exg3 Glucan 1,3-beta-glucosidase 3, Schizosaccharomyces pombe

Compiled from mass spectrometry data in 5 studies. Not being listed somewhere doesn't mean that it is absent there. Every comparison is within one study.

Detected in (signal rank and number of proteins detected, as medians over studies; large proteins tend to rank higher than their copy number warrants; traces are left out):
• cultured cells [#1300 of 2400 (3 studies, 1100 to 1900)]

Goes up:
• Schizosaccharomyces pombe whole-cell lysates; phosphate-free medium for 4 h vs before starvation: 2.3-fold
• Schizosaccharomyces pombe whole-cell lysates; phosphate-free medium for 8 h vs before starvation: 3.6-fold
• Schizosaccharomyces pombe whole-cell lysates; phosphate-free medium for 12 h vs before starvation: 4.1-fold
• Schizosaccharomyces pombe whole-cell lysates; phosphate-free medium for 24 h vs before starvation: 5.2-fold
• culture medium of Schizosaccharomyces pombe cells grown in defined synthetic medium for 12 h; phosphate starvation for 12 h vs phosphate-replete medium: 5.6-fold (n=3)